Title: PA3795 – Probable oxidoreductase in Pseudomonas aeruginosa

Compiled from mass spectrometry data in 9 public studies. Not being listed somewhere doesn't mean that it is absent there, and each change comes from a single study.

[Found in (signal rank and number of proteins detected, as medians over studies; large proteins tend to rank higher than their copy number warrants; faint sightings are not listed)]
cultured cells | no. 880 of 2800 (7 studies, 650 to 1100)
cultured cells (Pseudomonas aeruginosa with Pseudomonas phage WCHPA-P1) | no. 1000 of 3400 (1 study)
cultured cells (Pseudomonas aeruginosa with Pseudomonas phage phiKZ) | no. 1500 of 2700 (1 study)